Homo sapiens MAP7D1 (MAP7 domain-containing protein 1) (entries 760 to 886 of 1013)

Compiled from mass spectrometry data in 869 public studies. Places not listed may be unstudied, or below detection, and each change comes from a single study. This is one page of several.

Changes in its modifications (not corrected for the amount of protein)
  S113 phosphorylation (Q3KQU3): CT45 siRNA vs control siRNA, untreated [human 59M ovarian cancer cells]: 1.7× higher (n=4)
  S113 phosphorylation (Q3KQU3): CT45 siRNA vs control siRNA, carboplatin [human 59M ovarian cancer cells]: 1.5× higher (n=4)
  S113 phosphorylation (Q3KQU3): MRTX1257 (24 h) vs DMSO [human NCI-H358 lung cancer cells]: 1.9× lower (n=4)
  S113 phosphorylation (Q3KQU3): calcium ionophore-derived EVs (30 min) vs PBS [human HMEC-1 microvascular endothelial cells]: 1.5× lower (n=3)
  S113 phosphorylation (Q3KQU3): activation for 6 h vs unstimulated [human Jurkat T cells]: 2.9× higher (n=3)
  S113 phosphorylation (Q3KQU3): activation for 18 h vs unstimulated [human Jurkat T cells]: 3.5× higher (n=3)
  S113 phosphorylation (Q3KQU3): okadaic acid vs untreated [human retinal pigment epithelial cells]: 1.3× lower (n=3)
  S113 phosphorylation (Q3KQU3): differentiated adipocytes (solvent) vs preadipocytes [differentiated human SGBS adipocytes at day 12 vs human SGBS preadipocytes]: 1.6× lower (n=4)
  S113 phosphorylation (Q3KQU3): 10 µM L41 (72 h) vs untreated [human U251 glioblastoma cells]: 1.6× lower (n=4)
  S116 phosphorylation (Q3KQU3): CT45 siRNA vs control siRNA, untreated [human 59M ovarian cancer cells]: 2.3× higher (n=4)
  S116 phosphorylation (Q3KQU3): CT45 siRNA vs control siRNA, carboplatin [human 59M ovarian cancer cells]: 2× higher (n=4)
  S116 phosphorylation (Q3KQU3): 10% serum (10 min) vs untreated [human cardiac myocytes (HCM) in culture]: 3.2× higher (n=4)
  S116 phosphorylation (Q3KQU3): MRTX1257 (24 h) vs DMSO [human NCI-H358 lung cancer cells]: 1.4× higher (n=4)
  S116 phosphorylation (Q3KQU3): glucagon vs vehicle [human hepatocellular carcinoma cells, phosphopeptide-enriched]: 5.1× higher (n=4)
  S116 phosphorylation (Q3KQU3): cisplatin for 24 h vs untreated, V5 control cells [human OVCAR5 ovarian cancer cells]: 3.2× higher (n=4)
  S116 phosphorylation (Q3KQU3): 2 µM rosiglitazone vs solvent control [differentiated human SGBS adipocytes at day 12]: 1.5× lower (n=4)
  S116 phosphorylation (Q3KQU3): differentiated adipocytes (solvent) vs preadipocytes [differentiated human SGBS adipocytes at day 12 vs human SGBS preadipocytes]: 1.6× higher (n=4)
  S116 phosphorylation (Q3KQU3): 8 days vs 0 min of differentiation [human pluripotent stem cells differentiating into cerebral organoids]: 1.6× higher (n=4)
  S125 phosphorylation (Q3KQU3): hypoxia and glucose deprivation vs normoxia and glucose-replete [human 5637 bladder cancer cells]: 4.7× lower (n=3)
  S125 phosphorylation (Q3KQU3): 10% serum (10 min) vs untreated [human HaCaT cells]: 2.8× lower (n=4)
  S125 phosphorylation (Q3KQU3): activation for 6 h vs unstimulated [human Jurkat T cells]: 2.8× higher (n=3)
  S125 phosphorylation (Q3KQU3): okadaic acid vs untreated [human retinal pigment epithelial cells]: 1.5× lower (n=3)
  S125 phosphorylation (Q3KQU3): DYRK1B-SFB overexpression (doxycycline, 36 h) vs DYRK1B control line [human RPE1 epithelial cells]: 1.4× lower (n=2)
  S125 phosphorylation (Q3KQU3): DYRK1A(WT)-SFB overexpression vs parental [human RPE-1 retinal pigment epithelial cells]: 1.6× lower (n=4)
  S125 phosphorylation (Q3KQU3): kinase-dead DYRK1A(K188R)-SFB vs wild-type DYRK1A-SFB overexpression [human RPE-1 retinal pigment epithelial cells]: 2.1× higher (n=4)
  S232 phosphorylation (Q3KQU3): 10% serum (10 min) vs untreated [human cardiac myocytes (HCM) in culture]: 3.8× higher (n=4)
  S232 phosphorylation (Q3KQU3): 10% serum (10 min) vs untreated [human DLD-1 cells]: 7.9× higher (n=4)
  S232 phosphorylation (Q3KQU3): 10% serum (10 min) vs untreated [human HaCaT cells]: 4.6× higher (n=4)
  S232 phosphorylation (Q3KQU3): 10% serum (10 min) vs untreated [human MIA PaCa-2 cells]: 2.6× higher (n=4)
  S232 phosphorylation (Q3KQU3): 10% serum (10 min) vs untreated [human ML-1 cells]: 3.6× higher (n=4)
  S249 phosphorylation (Q3KQU3): 10% serum (10 min) vs untreated [human cardiac myocytes (HCM) in culture]: 3.2× lower (n=4)
  S252 phosphorylation (Q3KQU3): 10% serum (10 min) vs untreated [human cardiac myocytes (HCM) in culture]: 3.3× lower (n=4)
  S252 phosphorylation (Q3KQU3): DYRK1B-SFB overexpression (doxycycline, 36 h) vs DYRK1B control line [human RPE1 epithelial cells]: 1.5× higher (n=2)
  S254 phosphorylation (Q3KQU3): hypoxia and glucose deprivation vs normoxia and glucose-replete [human 5637 bladder cancer cells]: 1.7× higher (n=3)
  S254 phosphorylation (Q3KQU3): 30 min anti-IgM stimulation vs unstimulated, both with DMSO solvent [human BL-2 Burkitt lymphoma cells]: 1.6× lower (n=2)
  S254 phosphorylation (Q3KQU3): 10% serum (10 min) vs untreated [human cardiac myocytes (HCM) in culture]: 2.4× lower (n=4)
  S254 phosphorylation (Q3KQU3): 10% serum (10 min) vs untreated [human ML-1 cells]: 14× lower (n=4)
  S254 phosphorylation (Q3KQU3): vvDD-IL2 vaccinia virus infection vs mock [human PANC-1 pancreatic carcinoma cells]: 1.6× lower (n=4)
  S273 phosphorylation (Q3KQU3): 30 min anti-IgM stimulation vs unstimulated, both with DMSO solvent [human BL-2 Burkitt lymphoma cells]: 1.7× lower (n=2)
  S273 phosphorylation (Q3KQU3): 8 days vs 0 min of differentiation [human pluripotent stem cells differentiating into cerebral organoids]: 1.4× higher (n=4)
  S280 phosphorylation (Q3KQU3): 10% serum (10 min) vs untreated [human cardiac myocytes (HCM) in culture]: 2.2× lower (n=4)
  S280 phosphorylation (Q3KQU3): vvDD-IL2 vaccinia virus infection vs mock [human PANC-1 pancreatic carcinoma cells]: 1.4× lower (n=4)
  S280 phosphorylation (Q3KQU3): USP7 inhibitor (4 h) vs untreated [human retinal pigment epithelial cells]: 1.3× higher (n=2)
  S280 phosphorylation (Q3KQU3): okadaic acid vs untreated [human retinal pigment epithelial cells]: 1.8× higher (n=3)
  S280 phosphorylation (Q3KQU3): DYRK1B-SFB overexpression (doxycycline, 36 h) vs DYRK1B control line [human RPE1 epithelial cells]: 1.3× lower (n=2)
  S286 phosphorylation (Q3KQU3): 10% serum (10 min) vs untreated [human cardiac myocytes (HCM) in culture]: 1.6× lower (n=4)
  S286 phosphorylation (Q3KQU3): 10% serum (10 min) vs untreated [human HaCaT cells]: 4× higher (n=4)
  S306 phosphorylation (Q3KQU3): 10% serum (10 min) vs untreated [human cardiac myocytes (HCM) in culture]: 2.6× lower (n=4)
  S311 phosphorylation (Q3KQU3): 30 min anti-IgM stimulation vs unstimulated, both with DMSO solvent [human BL-2 Burkitt lymphoma cells]: 1.8× lower (n=2)
  S313 phosphorylation (Q3KQU3): cisplatin for 24 h vs untreated, V5-CT45 cells [human OVCAR5 ovarian cancer cells]: 2.4× lower (n=4)
  S313 phosphorylation (Q3KQU3): DYRK1B-SFB overexpression (doxycycline, 36 h) vs DYRK1B control line [human RPE1 epithelial cells]: 1.4× higher (n=2)
  S313 phosphorylation (Q3KQU3): kinase-dead DYRK1A(K188R)-SFB vs wild-type DYRK1A-SFB overexpression [human RPE-1 retinal pigment epithelial cells]: 1.7× higher (n=4)
  S34 phosphorylation (Q3KQU3): 10% serum (10 min) vs untreated [human cardiac myocytes (HCM) in culture]: 1.6× lower (n=4)
  S34 phosphorylation (Q3KQU3): 8 days vs 0 min of differentiation [human pluripotent stem cells differentiating into cerebral organoids]: 1.7× higher (n=4)
  S366 phosphorylation (Q3KQU3): 10% serum (10 min) vs untreated [human cardiac myocytes (HCM) in culture]: 1.9× lower (n=4)
  S366 phosphorylation (Q3KQU3): 10% serum (10 min) vs untreated [human DLD-1 cells]: 1.9× lower (n=4)
  S366 phosphorylation (Q3KQU3): okadaic acid vs untreated [human retinal pigment epithelial cells]: 2.3× higher (n=3)
  S366 phosphorylation (Q3KQU3): 2 µM rosiglitazone vs solvent control [differentiated human SGBS adipocytes at day 12]: quantified only in rosiglitazone (n=4)
  S368 phosphorylation (Q3KQU3): CT45 siRNA vs control siRNA, carboplatin [human 59M ovarian cancer cells]: 2.5× higher (n=4)
  S368 phosphorylation (Q3KQU3): cisplatin for 24 h vs untreated, V5-CT45 cells [human OVCAR5 ovarian cancer cells]: 2× higher (n=4)
  S368 phosphorylation (Q3KQU3): DYRK1B-SFB overexpression (doxycycline, 36 h) vs DYRK1B control line [human RPE1 epithelial cells]: 1.7× higher (n=2)
  S399 phosphorylation (Q3KQU3): CT45 siRNA vs control siRNA, untreated [human 59M ovarian cancer cells]: 2.3× lower (n=4)
  S399 phosphorylation (Q3KQU3): CT45 siRNA vs control siRNA, carboplatin [human 59M ovarian cancer cells]: 1.9× lower (n=4)
  S399 phosphorylation (Q3KQU3): 30 min anti-IgM stimulation vs unstimulated, both with DMSO solvent [human BL-2 Burkitt lymphoma cells]: 1.3× lower (n=2)
  S399 phosphorylation (Q3KQU3): 10% serum (10 min) vs untreated [human cardiac myocytes (HCM) in culture]: 2.8× lower (n=4)
  S399 phosphorylation (Q3KQU3): 10% serum (10 min) vs untreated [human HaCaT cells]: 2.6× lower (n=4)
  S399 phosphorylation (Q3KQU3): Salmonella infection (30 min) vs uninfected [human HCT116 cells]: 2.2× lower (n=3)
  S399 phosphorylation (Q3KQU3): Salmonella infection for 2 h vs 30 min [human HCT116 cells]: 1.6× higher (n=3)
  S399 phosphorylation (Q3KQU3): 14H SGK inhibitor vs DMSO, both with IGF1 [human HEK293 cells]: 1.8× lower (n=3)
  S399 phosphorylation (Q3KQU3): calcium ionophore-derived EVs (30 min) vs PBS [human HMEC-1 microvascular endothelial cells]: 1.9× lower (n=3)
  S399 phosphorylation (Q3KQU3): vvDD-IL2 vaccinia virus infection vs mock [human PANC-1 pancreatic carcinoma cells]: 1.7× lower (n=4)
  S399 phosphorylation (Q3KQU3): copanlisib plus subasumstat (24 h) vs vehicle control (24 h) [human pancreatic ductal adenocarcinoma cells]: 1.5× higher (n=3)
  S399 phosphorylation (Q3KQU3): USP7 inhibitor (2 h) vs untreated [human retinal pigment epithelial cells]: 1.4× lower (n=3)
  S399 phosphorylation (Q3KQU3): okadaic acid vs untreated [human retinal pigment epithelial cells]: 2.2× higher (n=3)
  S399 phosphorylation (Q3KQU3): 8 days vs 0 min of differentiation [human pluripotent stem cells differentiating into cerebral organoids]: 1.3× higher (n=4)
  S399 phosphorylation (Q3KQU3): lipid-tethered Siglec-9 glycopolypeptide vs vehicle, both with LPS for 5 min [CMAS knockout THP-1 macrophages stimulated with LPS]: 1.7× lower (n=3)
  S41 phosphorylation (Q3KQU3): 10% serum (10 min) vs untreated [human BT-474 cells]: 18× higher (n=4)
  S410 phosphorylation (Q3KQU3): CT45 siRNA vs control siRNA, carboplatin [human 59M ovarian cancer cells]: 1.7× lower (n=4)
  S410 phosphorylation (Q3KQU3): 30 min anti-IgM stimulation vs unstimulated, both with DMSO solvent [human BL-2 Burkitt lymphoma cells]: 1.3× lower (n=2)
  S410 phosphorylation (Q3KQU3): MRTX1257 (24 h) vs DMSO [human NCI-H358 lung cancer cells]: 1.7× lower (n=4)
  S410 phosphorylation (Q3KQU3): MRTX1257 (24 h) vs DMSO [human MIA PaCa-2 pancreatic cancer cells]: 1.4× lower (n=4)
  S410 phosphorylation (Q3KQU3): cisplatin for 24 h vs untreated, V5 control cells [human OVCAR5 ovarian cancer cells]: quantified only in V5 untreated (n=4)
  S410 phosphorylation (Q3KQU3): vvDD-IL2 vaccinia virus infection vs mock [human PANC-1 pancreatic carcinoma cells]: 1.8× lower (n=4)
  S410 phosphorylation (Q3KQU3): USP7 inhibitor (4 h) vs untreated [human retinal pigment epithelial cells]: 2× higher (n=2)
  S410 phosphorylation (Q3KQU3): okadaic acid vs untreated [human retinal pigment epithelial cells]: 2.1× higher (n=3)
  S442 phosphorylation (Q3KQU3): 10% serum (10 min) vs untreated [human cardiac myocytes (HCM) in culture]: 1.5× lower (n=4)
  S442 phosphorylation (Q3KQU3): Salmonella infection for 2 h vs 30 min [human HCT116 cells]: 1.8× lower (n=3)
  S442 phosphorylation (Q3KQU3): advanced heart failure vs non-failing control [left ventricle myocardium of adult humans]: 2× lower (n=8)
  S442 phosphorylation (Q3KQU3): 10% serum (10 min) vs untreated [human ML-1 cells]: 2.7× higher (n=4)
  S442 phosphorylation (Q3KQU3): USP7 inhibitor (4 h) vs untreated [human retinal pigment epithelial cells]: 1.7× higher (n=2)
  S442 phosphorylation (Q3KQU3): okadaic acid vs untreated [human retinal pigment epithelial cells]: 1.5× higher (n=3)
  S446 phosphorylation (Q3KQU3): Salmonella infection (30 min) vs uninfected [human HCT116 cells]: 1.7× lower (n=3)
  S446 phosphorylation (Q3KQU3): MRTX1257 (24 h) vs DMSO [human MIA PaCa-2 pancreatic cancer cells]: 1.4× lower (n=4)
  S446 phosphorylation (Q3KQU3): vvDD-IL2 vaccinia virus infection vs mock [human PANC-1 pancreatic carcinoma cells]: 1.4× lower (n=4)
  S446 phosphorylation (Q3KQU3): USP7 inhibitor (4 h) vs untreated [human retinal pigment epithelial cells]: 1.5× higher (n=2)
  S446 phosphorylation (Q3KQU3): okadaic acid vs untreated [human retinal pigment epithelial cells]: 1.9× higher (n=3)
  S446 phosphorylation (Q3KQU3): DYRK1B-SFB overexpression (doxycycline, 36 h) vs DYRK1B control line [human RPE1 epithelial cells]: 1.6× lower (n=2)
  S446 phosphorylation (Q3KQU3): DYRK1A(WT)-SFB overexpression vs parental [human RPE-1 retinal pigment epithelial cells]: 1.7× lower (n=4)
  S446 phosphorylation (Q3KQU3): kinase-dead DYRK1A(K188R)-SFB vs wild-type DYRK1A-SFB overexpression [human RPE-1 retinal pigment epithelial cells]: 1.8× higher (n=4)
  S446 phosphorylation (Q3KQU3): LB-100 (4 µM, 12 h) vs untreated [human SW-480 colorectal adenocarcinoma cells]: 1.6× higher (n=4)
  S452 phosphorylation (Q3KQU3): 10% serum (10 min) vs untreated [human cardiac myocytes (HCM) in culture]: 3.7× higher (n=4)
  S452 phosphorylation (Q3KQU3): 10% serum (10 min) vs untreated [human ML-1 cells]: 22× higher (n=4)
  S452 phosphorylation (Q3KQU3): okadaic acid vs untreated [human retinal pigment epithelial cells]: 3.8× higher (n=3)
  S452 phosphorylation (Q3KQU3): trametinib (1 µM, 2 h) vs DMSO [human WM239a melanoma cells stably expressing BRAF V600E]: 4.6× lower (n=4)
  S460 phosphorylation (Q3KQU3): hypoxia and glucose deprivation vs normoxia and glucose-replete [human 5637 bladder cancer cells]: 2.5× lower (n=3)
  S460 phosphorylation (Q3KQU3): CT45 siRNA vs control siRNA, untreated [human 59M ovarian cancer cells]: 1.7× lower (n=4)
  S460 phosphorylation (Q3KQU3): MRTX1257 (24 h) vs DMSO [human NCI-H358 lung cancer cells]: 2× lower (n=4)
  S460 phosphorylation (Q3KQU3): Salmonella infection (30 min) vs uninfected [human HCT116 cells]: 2× lower (n=3)
  S460 phosphorylation (Q3KQU3): MRTX1257 (24 h) vs DMSO [human MIA PaCa-2 pancreatic cancer cells]: 2.1× lower (n=4)
  S460 phosphorylation (Q3KQU3): z-VAD-FMK added to carfilzomib vs carfilzomib alone [human MM.1S multiple myeloma cells]: 12× lower (n=3)
  S460 phosphorylation (Q3KQU3): USP7 inhibitor (2 h) vs untreated [human retinal pigment epithelial cells]: 1.4× higher (n=3)
  S460 phosphorylation (Q3KQU3): USP7 inhibitor (4 h) vs untreated [human retinal pigment epithelial cells]: 1.9× higher (n=2)
  S460 phosphorylation (Q3KQU3): okadaic acid vs untreated [human retinal pigment epithelial cells]: 1.8× higher (n=3)
  S460 phosphorylation (Q3KQU3): DYRK1B-SFB overexpression (doxycycline, 36 h) vs DYRK1B control line [human RPE1 epithelial cells]: 1.8× lower (n=2)
  S460 phosphorylation (Q3KQU3): DYRK1A(WT)-SFB overexpression vs parental [human RPE-1 retinal pigment epithelial cells]: 1.4× lower (n=4)
  S460 phosphorylation (Q3KQU3): kinase-dead DYRK1A(K188R)-SFB vs wild-type DYRK1A-SFB overexpression [human RPE-1 retinal pigment epithelial cells]: 1.4× higher (n=4)
  S460 phosphorylation (Q3KQU3): differentiated adipocytes (solvent) vs preadipocytes [differentiated human SGBS adipocytes at day 12 vs human SGBS preadipocytes]: quantified only in preadipocytes (n=4)
  S460 phosphorylation (Q3KQU3): SCF (30 min) vs untreated [human skin-derived mast cells cultured from skin]: 1.5× higher (n=3)
  S460 phosphorylation (Q3KQU3): SCF (30 min) vs untreated [human skin-derived mast cells cultured from foreskin tissue]: 1.5× higher (n=3)
  S460 phosphorylation (Q3KQU3): MRTX1257 (24 h) vs DMSO [human SW837 colorectal cancer cells]: 1.4× lower (n=4)
  S460 phosphorylation (Q3KQU3): MRTX1257 (72 h) vs DMSO [human SW837 colorectal cancer cells]: 1.7× lower (n=4)
  S460 phosphorylation (Q3KQU3): 10 µM ALGERNON (72 h) vs untreated [human U251 glioblastoma cells]: 2.1× higher (n=4)
  S479 phosphorylation (Q3KQU3): 10% serum (10 min) vs untreated [human HaCaT cells]: 2.5× lower (n=4)
  S483 phosphorylation (Q3KQU3): 10 µM ALGERNON (72 h) vs untreated [human U251 glioblastoma cells]: 1.5× higher (n=4)
  S496 phosphorylation (Q3KQU3): 10% serum (10 min) vs untreated [human cardiac myocytes (HCM) in culture]: 1.9× higher (n=4)
  S496 phosphorylation (Q3KQU3): 10% serum (10 min) vs untreated [human HaCaT cells]: 11× higher (n=4)
  S496 phosphorylation (Q3KQU3): 10% serum (10 min) vs untreated [human ML-1 cells]: 2.4× higher (n=4)